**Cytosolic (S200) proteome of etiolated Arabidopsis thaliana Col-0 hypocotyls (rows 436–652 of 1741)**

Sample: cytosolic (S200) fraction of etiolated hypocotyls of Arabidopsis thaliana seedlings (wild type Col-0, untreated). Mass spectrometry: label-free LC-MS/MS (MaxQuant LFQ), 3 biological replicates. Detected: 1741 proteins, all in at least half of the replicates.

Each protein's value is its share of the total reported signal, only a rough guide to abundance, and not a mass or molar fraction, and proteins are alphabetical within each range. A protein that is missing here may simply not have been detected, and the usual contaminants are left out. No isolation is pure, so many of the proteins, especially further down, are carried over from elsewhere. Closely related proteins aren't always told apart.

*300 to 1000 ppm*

| gene | protein name | usual location |
| --- | --- | --- |
| ACCT2 | Acetyl-CoA acetyltransferase 2 | cytoplasm and peroxisome |
| ACP4 | Acyl carrier protein 4, chloroplastic | plastid and chloroplast |
| AER | NADPH-dependent oxidoreductase 2-alkenal reductase | cytoplasm and nucleus |
| AGAL3 | Alpha-galactosidase 3 | secreted and cell wall |
| ALATS | Alanine--tRNA ligase | mitochondrion and cytoplasm |
| ALDH10A9 | Aminoaldehyde dehydrogenase ALDH10A9, peroxisomal | peroxisome |
| ALDH7B4 | Aldehyde dehydrogenase family 7 member B4 |  |
| AMC4 | Metacaspase-4 | cytoplasm and cytosol |
| At1g60710 | Probable aldo-keto reductase 4 |  |
| At1g74260 | Probable phosphoribosylformylglycinamidine synthase, chloroplastic/mitochondrial | plastid and chloroplast |
| At3g13930 | Dihydrolipoyllysine-residue acetyltransferase component 2 of pyruvate dehydrogenase complex, mitochondrial | mitochondrion |
| At3g15020 | Malate dehydrogenase 2, mitochondrial | mitochondrion |
| At3g15610 | Serine-threonine kinase receptor-associated protein |  |
| AT3G53750.1 |  |  |
| At3g55800 | Sedoheptulose-1,7-bisphosphatase, chloroplastic | plastid and chloroplast |
| At4g22670 | FAM10 family protein At4g22670 |  |
| At4g29270 | Acid phosphatase |  |
| At4g38220 | N-acyl-aliphatic-L-amino acid amidohydrolase |  |
| At5g40450 | Uncharacterized protein At5g40450 |  |
| BIP1 | Heat shock 70 kDa protein BIP1 | endoplasmic reticulum and nucleus |
| BTR1 | Protein BTR1 | cytoplasm |
| CCH | Copper transport protein CCH |  |
| CCT5 | T-complex protein 1 subunit epsilon | cytoplasm |
| CCT8 | T-complex protein 1 subunit theta | cytoplasm |
| CDI | Protein CDI | cytoplasm and cytosol |
| CER2 | Protein ECERIFERUM 2 | endoplasmic reticulum and nucleus |
| CHC1 | Clathrin heavy chain 1 | cytoplasmic vesicle membrane and membrane |
| COX5B-1 | Cytochrome c oxidase subunit 5b-1, mitochondrial | mitochondrion |
| CP31B | RNA-binding protein CP31B, chloroplastic | plastid and chloroplast |
| CXE13 | Probable carboxylesterase 13 |  |
| DJ1A | Protein DJ-1 homolog A | cytoplasm and cytosol |
| DRT102 | DNA damage-repair/toleration protein DRT102 |  |
| DSK2B | Ubiquitin domain-containing protein DSK2b | nucleus and cytoplasm |
| DUT | Deoxyuridine 5'-triphosphate nucleotidohydrolase |  |
| E1 ALPHA | Pyruvate dehydrogenase E1 component subunit alpha-1, mitochondrial | mitochondrion |
| GDI1 | Guanosine nucleotide diphosphate dissociation inhibitor 1 |  |
| GER2 | Putative GDP-L-fucose synthase 2 |  |
| GLY3 | Persulfide dioxygenase ETHE1 homolog, mitochondrial | mitochondrion |
| GRXC1 | Glutaredoxin-C1 | cytoplasm |
| HPR2 | Glyoxylate/hydroxypyruvate reductase A HPR2 | cytoplasm |
| HSBP | Heat shock factor-binding protein | nucleus and cytoplasm |
| HSP70-10 | Heat shock 70 kDa protein 10, mitochondrial | mitochondrion |
| LPD1 | Dihydrolipoyl dehydrogenase 1, mitochondrial | mitochondrion |
| LTP1 | Non-specific lipid-transfer protein 1 | secreted and cell wall |
| MDAR3 | Monodehydroascorbate reductase 3 | cytoplasm |
| MDH2 | Malate dehydrogenase 2, cytoplasmic | cytoplasm |
| MFP2 | Peroxisomal fatty acid beta-oxidation multifunctional protein MFP2 | glyoxysome and peroxisome |
| MSRA3 | Peptide methionine sulfoxide reductase A3 | cytoplasm and cytosol |
| MSRB9 | Peptide methionine sulfoxide reductase B9 | cytoplasm and cytosol |
| PAD1/PAD2 | Proteasome subunit alpha type-7-A | cytoplasm and nucleus |
| PAG1 | Proteasome subunit alpha type-3 | cytoplasm and nucleus |
| PER39 | Peroxidase 39 | secreted |
| PKP1 | Plastidial pyruvate kinase 1, chloroplastic | plastid and chloroplast |
| PKP2 | Plastidial pyruvate kinase 2 | plastid and chloroplast |
| PRS4 | Ribose-phosphate pyrophosphokinase 4 |  |
| PSAE2 | Photosystem I reaction center subunit IV B, chloroplastic | plastid and chloroplast |
| PYR4 | Dihydroorotase, mitochondrial | mitochondrion |
| RPL23AB/RPL23AA | Large ribosomal subunit protein uL23y |  |
| RPN12A | 26S proteasome non-ATPase regulatory subunit 8 homolog A |  |
| RPS21C | Small ribosomal subunit protein eS21y |  |
| RRF | Ribosome-recycling factor, chloroplastic | plastid and chloroplast |
| SBP3 | Selenium-binding protein 3 |  |
| TOL1 | TOM1-like protein 1 | membrane |
| TSB1 | Tryptophan synthase beta chain 1, chloroplastic | plastid and chloroplast |
| WPP2 | WPP domain-containing protein 2 | nucleus and cytoplasm |

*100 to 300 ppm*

| gene | protein name | usual location |
| --- | --- | --- |
| ACBP4 | Acyl-CoA-binding domain-containing protein 4 | cytoplasm |
| ADF4 | Actin-depolymerizing factor 4 | cytoplasm and cytoskeleton |
| ADH1 | Alcohol dehydrogenase class-P | cytoplasm |
| AED3 | Aspartyl protease AED3 | secreted and extracellular space |
| AIG2LB | AIG2-like protein B | cell membrane |
| ALDH12A1 | Delta-1-pyrroline-5-carboxylate dehydrogenase 12A1, mitochondrial | mitochondrion |
| ALDH2B4 | Aldehyde dehydrogenase family 2 member B4, mitochondrial | mitochondrion |
| ALEU | Thiol protease aleurain | vacuole |
| ANN4 | Annexin D4 |  |
| AOC4 | Allene oxide cyclase 4, chloroplastic | plastid and chloroplast |
| APT1 | Adenine phosphoribosyltransferase 1, chloroplastic | plastid and chloroplast |
| ARD3/ARD2 | Acireductone dioxygenase 3 | cytoplasm and nucleus |
| ARP1 | Large ribosomal subunit protein uL3z | cytoplasm |
| At1g03680 | Thioredoxin M1, chloroplastic | plastid and chloroplast |
| At1g07645 | DSI-1VOC |  |
| At1g07750 | AT1G07750 protein |  |
| At1g09490 | NAD-dependent epimerase/dehydratase domain-containing protein |  |
| At1g09640 | Probable elongation factor 1-gamma 1 |  |
| At1g29660 | GDSL esterase/lipase At1g29660 | secreted and extracellular space |
| At1g67280 | Probable lactoylglutathione lyase, chloroplastic | plastid and chloroplast |
| At1g71950 | Inhibitor I9 domain-containing protein |  |
| At1g78150 | (thale cress) hypothetical protein |  |
| At2g18110 | Elongation factor 1-delta 2 |  |
| At2g21250 | NAD(P)-linked oxidoreductase superfamily protein |  |
| At2g21870 | Probable ATP synthase 24 kDa subunit, mitochondrial | mitochondrion |
| At2g32240 | At2g32240/F22D22.1 |  |
| At2g32520 | Alpha/beta-Hydrolases superfamily protein |  |
| At2g33590 | CRL1 |  |
| At2g44310 | (thale cress) hypothetical protein |  |
| At3g02480 | Stress-induced protein KIN2-like |  |
| At3g02770 | Putative 4-hydroxy-4-methyl-2-oxoglutarate aldolase 1 |  |
| At3g05600 | soluble epoxide hydrolase |  |
| At3g17940 | Aldose 1-epimerase |  |
| At3g45310 | Thiol protease aleurain-like | vacuole |
| At3g53040 | Late embryogenesis abundant protein At3g53040 |  |
| At3g55410 | 2-oxoglutarate dehydrogenase, E1 subunit-like protein |  |
| At3g58140 | Phenylalanine--tRNA ligase, chloroplastic/mitochondrial | plastid and chloroplast |
| AT3G61540.1 |  |  |
| At3g62530 | Uncharacterized protein At3g62530 |  |
| At4g09670 | Uncharacterized oxidoreductase At4g09670 |  |
| At4g10480 | Nascent polypeptide-associated complex subunit alpha-like protein 4 |  |
| At4g17830 | Acetylornithine deacetylase |  |
| At4g32930 | Uncharacterized protein |  |
| At4g34450 | Coatomer subunit gamma | cytoplasm and Golgi |
| At5g06290 | 2-Cys peroxiredoxin BAS1-like, chloroplastic | plastid and chloroplast |
| At5g13980 | Probable alpha-mannosidase At5g13980 |  |
| AT5G19820.1 |  |  |
| At5g27410 | Branched-chain-amino-acid aminotransferase-like protein 2 |  |
| At5g45670 | GDSL esterase/lipase At5g45670 | secreted |
| AT5G56350.1 |  |  |
| At5g57330 | glucose-6-phosphate 1-epimerase |  |
| At5g61510 | Probable quinone oxidoreductase |  |
| ATS1 | Glycerol-3-phosphate acyltransferase, chloroplastic | plastid and chloroplast |
| BCA1 | Beta carbonic anhydrase 1, chloroplastic | plastid and chloroplast |
| BCCP1 | Biotin carboxyl carrier protein of acetyl-CoA carboxylase 1, chloroplastic | plastid and chloroplast |
| BGAL3 | Beta-galactosidase 3 | secreted and extracellular space |
| CAD4 | Cinnamyl alcohol dehydrogenase 4 |  |
| CAD5 | Cinnamyl alcohol dehydrogenase 5 |  |
| CARA | Carbamoyl phosphate synthase small chain, chloroplastic | plastid and chloroplast |
| CBR2 | NADH-cytochrome b5 reductase-like protein | mitochondrion |
| CCT2 | T-complex protein 1 subunit beta | cytoplasm |
| CCT3 | T-complex protein 1 subunit gamma | cytoplasm |
| CCT7 | T-complex protein 1 subunit eta | cytoplasm |
| CDA1 | Cytidine deaminase 1 |  |
| CML13 | Probable calcium-binding protein CML13 |  |
| CP12-2 | Calvin cycle protein CP12-2, chloroplastic | plastid and chloroplast |
| CP33 | RNA-binding protein CP33, chloroplastic | plastid and chloroplast |
| CRB | 12S seed storage protein CRB | protein storage vacuole |
| CRD | 12S seed storage protein CRD | protein storage vacuole |
| CXE5 | Probable carboxylesterase 5 |  |
| CYN | Cyanate hydratase |  |
| DRT100 | DNA damage-repair/toleration protein DRT100 |  |
| EBP1 | ERBB-3 BINDING PROTEIN 1 | nucleus |
| ELF5A-3/ELF5A-1 | Eukaryotic translation initiation factor 5A-3 |  |
| EMB2360 | Glutathione reductase, chloroplastic | plastid and chloroplast |
| ERD10 | Dehydrin ERD10 |  |
| FER1 | Ferritin-1, chloroplastic | plastid and chloroplast |
| FPS1 | Farnesyl pyrophosphate synthase 1, mitochondrial | mitochondrion and cytoplasm |
| FYPP1 | Phytochrome-associated serine/threonine-protein phosphatase 1 | cytoplasm |
| GDI2 | Guanosine nucleotide diphosphate dissociation inhibitor 2 |  |
| GDPDL3 | Glycerophosphodiester phosphodiesterase GDPDL3 | cell membrane |
| GLB1 | Nitrogen regulatory protein P-II homolog | plastid and chloroplast |
| GLO2 | Glycolate oxidase 2 | peroxisome |
| GLPK | Glycerol kinase | cytoplasm and cytosol |
| GLU2 | Ferredoxin-dependent glutamate synthase 2, chloroplastic | plastid and chloroplast |
| GRXS15 | Monothiol glutaredoxin-S15, mitochondrial | mitochondrion |
| HISN8 | Histidinol dehydrogenase, chloroplastic | plastid and chloroplast |
| HMGS | Hydroxymethylglutaryl-CoA synthase |  |
| HOL1 | Thiocyanate methyltransferase 1 |  |
| HOP2 | Hsp70-Hsp90 organizing protein 2 | cytoplasm and nucleus |
| HSP70-14 | Heat shock 70 kDa protein 14 | cytoplasm and nucleus |
| HSP70-4 | Heat shock 70 kDa protein 4 | cytoplasm and cytosol |
| HST | Shikimate O-hydroxycinnamoyltransferase |  |
| ISPG | 4-hydroxy-3-methylbut-2-en-1-yl diphosphate synthase (ferredoxin), chloroplastic | plastid and chloroplast |
| LFNR1 | Ferredoxin--NADP reductase, leaf isozyme 1, chloroplastic | plastid and chloroplast |
| MLP423 | MLP-like protein 423 |  |
| MPPbeta | Probable mitochondrial-processing peptidase subunit beta, mitochondrial | mitochondrion |
| NAD-ME1 | NAD-dependent malic enzyme 1, mitochondrial | mitochondrion |
| NSP4 | Thiohydroximate-O-sulfate sulfur/sulfate-lyase (nitrile-forming) NSP4 |  |
| NTF2 | Nuclear transport factor 2 | cytoplasm and nucleus |
| OASB | Cysteine synthase, chloroplastic/chromoplastic | plastid and chloroplast |
| OXP1 | 5-oxoprolinase 1 | cytoplasm |
| PAA1 | Proteasome subunit alpha type-6-A | cytoplasm and nucleus |
| PBF1 | Proteasome subunit beta type-1 | cytoplasm and nucleus |
| PBG1 | Proteasome subunit beta type-4 | cytoplasm and nucleus |
| PDH-E1 ALPHA | Pyruvate dehydrogenase E1 component subunit alpha-3, chloroplastic | plastid and chloroplast |
| PER34 | Peroxidase 34 | secreted and vacuole |
| PETs | Polyprotein of EF-Ts, chloroplastic | plastid and chloroplast |
| PFD1 | Prefoldin subunit 1 | cytoplasm and nucleus |
| PGL3 | 6-phosphogluconolactonase 3, chloroplastic | plastid and chloroplast |
| PHOT1 | Phototropin-1 | cell membrane and cytoplasm |
| PME18 | Pectinesterase/pectinesterase inhibitor 18 | secreted and cell wall |
| PSAD2/psaD1 | Photosystem I reaction center subunit II-2, chloroplastic | plastid and chloroplast |
| PSAE1 | Photosystem I reaction center subunit IV A, chloroplastic | plastid and chloroplast |
| PURA | Adenylosuccinate synthetase, chloroplastic | plastid and chloroplast |
| QPT | Nicotinate-nucleotide pyrophosphorylase [carboxylating], chloroplastic | plastid and chloroplast |
| RAD23D | Ubiquitin receptor RAD23d | nucleus and cytoplasm |
| RBG2 | Glycine-rich RNA-binding protein 2, mitochondrial | mitochondrion and secreted |
| RFNR2 | Ferredoxin--NADP reductase, root isozyme 2, chloroplastic | plastid and chloroplast |
| RFS5 | Probable galactinol--sucrose galactosyltransferase 5 |  |
| RFS6 | Probable galactinol--sucrose galactosyltransferase 6 |  |
| RGP5 | Probable UDP-arabinopyranose mutase 5 | cytoplasm and cytosol |
| RIDA | Reactive Intermediate Deaminase A, chloroplastic | plastid and chloroplast |
| RPL4D | Large ribosomal subunit protein uL4y |  |
| RPN1A | 26S proteasome non-ATPase regulatory subunit 2 homolog A | nucleus and cytoplasm |
| RPP1A | Large ribosomal subunit protein P1w |  |
| RPP1C | Large ribosomal subunit protein P1y |  |
| RPP2A | Large ribosomal subunit protein P2z |  |
| RPP3B | Large ribosomal subunit protein P3y |  |
| RPS12C | Small ribosomal subunit protein eS12y |  |
| RPS14A/RPS14B/RPS14C | Small ribosomal subunit protein uS11z | cytoplasm |
| RPS18A | Small ribosomal subunit protein uS13z/uS13y/uS13x | cytoplasm |
| RPS2C | Small ribosomal subunit protein uS5x |  |
| RPS3AA | Small ribosomal subunit protein eS1z | cytoplasm |
| RPT3 | 26S proteasome regulatory subunit 6B homolog | cytoplasm and nucleus |
| SAL1 | 3'(2'),5'-bisphosphate nucleotidase 1 |  |
| SCP2 | Sterol carrier protein 2 | peroxisome |
| SDH | Sorbitol dehydrogenase | mitochondrion and cell membrane |
| SDH5 | Succinate dehydrogenase subunit 5, mitochondrial | mitochondrion |
| SHM3 | Serine hydroxymethyltransferase 3, chloroplastic | plastid and chloroplast |
| SUMO1 | Small ubiquitin-related modifier 1 | nucleus and cytoplasm |
| SUMO2 | Small ubiquitin-related modifier 2 | nucleus and cytoplasm |
| SUR1 | S-alkyl-thiohydroximate lyase SUR1 |  |
| SYNC1 | Asparagine--tRNA ligase, cytoplasmic 1 | cytoplasm and cytosol |
| TRXM2 | Thioredoxin M2, chloroplastic | plastid and chloroplast |
| TWN2 | Valine--tRNA ligase, mitochondrial 1 | mitochondrion and cytoplasm |
| UGE1 | Bifunctional UDP-glucose 4-epimerase and UDP-xylose 4-epimerase 1 | cytoplasm |
| UGT89C1 | Flavonol 7-O-rhamnosyltransferase |  |
| UVR8 | Ultraviolet-B receptor UVR8 | nucleus and cytoplasm |
| VHA-G2 | V-type proton ATPase subunit G2 | vacuole |
| XK2 | Xylulose kinase 2 | cytoplasm |
| YchF1 | Obg-like ATPase 1 | cytoplasm and cytosol |